# Low-dose brequinar versus vehicle for 24 h in human PaTu-8902 pancreatic cancer cells

PaTu-8902 cells, a human pancreatic ductal adenocarcinoma line, were treated for 24 hours with 500 nM brequinar or DMSO. Brequinar blocks dihydroorotate dehydrogenase, which makes orotate in the de novo pyrimidine pathway, and so depletes the pyrimidine nucleotides needed for RNA and DNA synthesis.

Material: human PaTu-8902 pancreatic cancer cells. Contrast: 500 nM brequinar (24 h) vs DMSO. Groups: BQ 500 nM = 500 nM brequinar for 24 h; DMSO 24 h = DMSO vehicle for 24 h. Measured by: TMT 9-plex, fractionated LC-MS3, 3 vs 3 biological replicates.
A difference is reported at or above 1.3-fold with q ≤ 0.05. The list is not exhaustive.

Of 6709 proteins compared, 50 were higher and 72 lower in “BQ 500 nM” than in “DMSO 24 h”.

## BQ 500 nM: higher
- Sodium/myo-inositol cotransporter (SLC5A3)	1.8-fold
- Cytoskeleton-associated protein 2-like (CKAP2L)	1.8-fold
- RNA polymerase I-specific transcription initiation factor RRN3 (RRN3)	1.7-fold
- DNA-binding protein REPIN1 (REPIN1)	1.6-fold
- N-acetyltransferase ESCO2 (ESCO2)	1.6-fold
- Shugoshin 1 (SGO1)	1.6-fold
- Guanine nucleotide-binding protein-like 3-like protein (GNL3L)	1.6-fold
- Copine-8 (CPNE8)	1.5-fold
- Ribosomal biogenesis factor (RBIS)	1.5-fold
- Cell cycle progression protein 1 (CCPG1)	1.5-fold
- Forkhead box protein M1 (FOXM1)	1.5-fold
- Transcription factor E2F7 (E2F7)	1.5-fold
- Shugoshin 2 (SGO2)	1.5-fold
- Anillin (ANLN)	1.5-fold
- G2 and S phase-expressed protein 1 (GTSE1)	1.5-fold
- Cathepsin L2 (CTSV)	1.5-fold
- Sororin (CDCA5)	1.5-fold
- Leucine zipper protein 1 (LUZP1)	1.4-fold
- Claspin (CLSPN)	1.4-fold
- E3 ubiquitin-protein ligase RNF8 (RNF8)	1.4-fold
- Protein PIMREG (PIMREG)	1.4-fold
- DNA dC->dU-editing enzyme APOBEC-3C (APOBEC3C)	1.4-fold
- Interferon regulatory factor 9 (IRF9)	1.4-fold
- Solute carrier organic anion transporter family member 4A1 (SLCO4A1)	1.4-fold
- G1/S-specific cyclin-E1 (CCNE1)	1.4-fold
- Protein DBF4 homolog A (DBF4)	1.4-fold
- Golgi membrane protein 1 (GOLM1)	1.4-fold
- ATP-binding cassette sub-family B member 6 (ABCB6)	1.4-fold
- ATP-binding cassette sub-family C member 5 (ABCC5)	1.4-fold
- Neuropilin and tolloid-like protein 2 (NETO2)	1.4-fold
- Three-prime repair exonuclease 1 (TREX1)	1.4-fold
- S-phase kinase-associated protein 2 (SKP2)	1.4-fold
- Fanconi anemia group D2 protein (FANCD2)	1.4-fold
- Heme oxygenase 1 (HMOX1)	1.4-fold
- G protein-regulated inducer of neurite outgrowth 1 (GPRIN1)	1.4-fold
- Cyclin-A2 (CCNA2)	1.4-fold
- Transmembrane emp24 domain-containing protein 1 (TMED1)	1.4-fold
- DNA dC->dU-editing enzyme APOBEC-3B (APOBEC3B)	1.4-fold
- Outer kinetochore KNL1 complex subunit KNL1 (KNL1)	1.4-fold
- Proprotein convertase subtilisin/kexin type 9 (PCSK9)	1.4-fold
- Deoxyribonuclease-1-like 1 (DNASE1L1)	1.4-fold
- Transmembrane protein 242 (TMEM242)	1.4-fold
- E3 ubiquitin-protein ligase TM129 (TMEM129)	1.3-fold
- Cell division cycle 7-related protein kinase (CDC7)	1.3-fold
- Sterol regulatory element-binding protein 2 (SREBF2)	1.3-fold
- Stimulator of interferon genes protein (STING1)	1.3-fold
- Cytoskeleton-associated protein 2 (CKAP2)	1.3-fold
- Signal-induced proliferation-associated protein 1 (SIPA1)	1.3-fold
- F5H4I5_HUMAN Integral membrane protein 2C (ITM2C)	1.3-fold
- Fanconi anemia group M protein (FANCM)	1.3-fold

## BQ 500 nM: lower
- Fatty acid-binding protein 5 (FABP5)	2.2-fold
- Mid1-interacting protein 1 (MID1IP1)	2.1-fold
- Thyroid transcription factor 1-associated protein 26 (CCDC59)	2.1-fold
- Metallothionein-1E (MT1E)	2-fold
- Cysteine and histidine-rich domain-containing protein 1 (CHORDC1)	1.9-fold
- Ribosome production factor 1 (RPF1)	1.9-fold
- U3 small nucleolar RNA-associated protein 14 homolog A (UTP14A)	1.9-fold
- Probable U3 small nucleolar RNA-associated protein 11 (UTP11)	1.8-fold
- Ribosome biogenesis protein NSA2 homolog (NSA2)	1.8-fold
- Probable ATP-dependent RNA helicase DDX56 (DDX56)	1.8-fold
- Translationally-controlled tumor protein (TPT1)	1.8-fold
- Ribosome biogenesis protein SLX9 homolog (SLX9)	1.8-fold
- WD repeat-containing protein 46 (WDR46)	1.8-fold
- Ribosomal RNA-processing protein 7 homolog A (RRP7A)	1.7-fold
- Ethanolamine kinase 1 (ETNK1)	1.7-fold
- Histone H1.2 (H1-2)	1.7-fold
- Cyclin-dependent kinase inhibitor 3 (CDKN3)	1.7-fold
- Ribosomal protein eL22-like (RPL22L1)	1.7-fold
- Choline kinase alpha (CHKA)	1.7-fold
- Rab GDP dissociation inhibitor alpha (GDI1)	1.7-fold
- rRNA-processing protein FCF1 homolog (FCF1)	1.6-fold
- Probable ATP-dependent RNA helicase DDX52 (DDX52)	1.6-fold
- Obg-like ATPase 1 (OLA1)	1.6-fold
- Tensin-4 (TNS4)	1.6-fold
- Ran-specific GTPase-activating protein (RANBP1)	1.6-fold
- Macrophage migration inhibitory factor (MIF)	1.6-fold
- 40S small subunit processome assembly factor 1 (FSAF1)	1.6-fold
- Metallothionein-1X (MT1X)	1.6-fold
- Histone H1.10 (H1-10)	1.6-fold
- Active regulator of SIRT1 (RPS19BP1)	1.6-fold
- Fructose-bisphosphate aldolase A (ALDOA)	1.6-fold
- U3 small nucleolar RNA-associated protein NOL7 (NOL7)	1.6-fold
- Ubiquitin-like-conjugating enzyme ATG3 (ATG3)	1.5-fold
- U3 small nucleolar RNA-associated protein 6 homolog (UTP6)	1.5-fold
- TBC1 domain family member 17 (TBC1D17)	1.5-fold
- Protein-lysine N-trimethyltransferase SMYD5 (SMYD5)	1.5-fold
- DDB1- and CUL4-associated factor 13 (DCAF13)	1.5-fold
- Transcriptional coactivator YAP1 (YAP1)	1.5-fold
- Surfeit locus protein 6 (SURF6)	1.5-fold
- RNA-binding protein PNO1 (PNO1)	1.5-fold
- Ribosome biogenesis protein NOP53 (NOP53)	1.5-fold
- Thioredoxin (TXN)	1.5-fold
- Tumor necrosis factor receptor superfamily member 12A (TNFRSF12A)	1.5-fold
- SH3 and multiple ankyrin repeat domains protein 2 (SHANK2)	1.5-fold
- Rho GDP-dissociation inhibitor 1 (ARHGDIA)	1.5-fold
- Thrombospondin-1 (THBS1)	1.5-fold
- Deoxynucleotidyltransferase terminal-interacting protein 2 (DNTTIP2)	1.4-fold
- Origin recognition complex subunit 1 (ORC1)	1.4-fold
- Ribosomal RNA processing protein 36 homolog (RRP36)	1.4-fold
- Ribosomal protein uL30-like (RPL7L1)	1.4-fold
- Probable ATP-dependent RNA helicase DDX27 (DDX27)	1.4-fold
- Angiomotin-like protein 2 (AMOTL2)	1.4-fold
- Zinc finger CCHC domain-containing protein 9 (ZCCHC9)	1.4-fold
- Nucleolar protein 6 (NOL6)	1.4-fold
- Coiled-coil domain-containing protein 137 (CCDC137)	1.4-fold
- Transcription factor E2F3 (E2F3)	1.4-fold
- Probable ATP-dependent RNA helicase DDX49 (DDX49)	1.4-fold
- Excitatory amino acid transporter 1 (SLC1A3)	1.4-fold
- U3 small nucleolar RNA-associated protein 18 homolog (UTP18)	1.4-fold
- PRELI domain containing protein 3B (PRELID3B)	1.4-fold
- Zinc finger protein with KRAB and SCAN domains 2 (ZKSCAN2)	1.4-fold
- Induced myeloid leukemia cell differentiation protein Mcl-1 (MCL1)	1.3-fold
- UDP-N-acetylglucosamine transferase subunit ALG13 (ALG13)	1.3-fold
- Mitochondrial import inner membrane translocase subunit Tim10 B (TIMM10B)	1.3-fold
- Importin subunit alpha-1 (KPNA2)	1.3-fold
- Zinc finger protein 770 (ZNF770)	1.3-fold
- MKI67 FHA domain-interacting nucleolar phosphoprotein (NIFK)	1.3-fold
- C-Maf-inducing protein (CMIP)	1.3-fold
- Rho GTPase-activating protein 23 (ARHGAP23)	1.3-fold
- RNA 3'-terminal phosphate cyclase-like protein (RCL1)	1.3-fold
- Homeobox protein Hox-B6 (HOXB6)	1.3-fold
- WD repeat-containing protein 74 (WDR74)	1.3-fold

Nucleolar factors that process pre-rRNA, such as RPF1, UTP14A, NSA2 and WDR46, fall, as do metallothioneins MT1E and MT1X. Many of the proteins that rise are G1/S, S-phase and mitotic factors, including FOXM1, E2F7, cyclin E1, ESCO2, shugoshins and claspin. This pattern is consistent with cells stalling in S phase when nucleotides run short.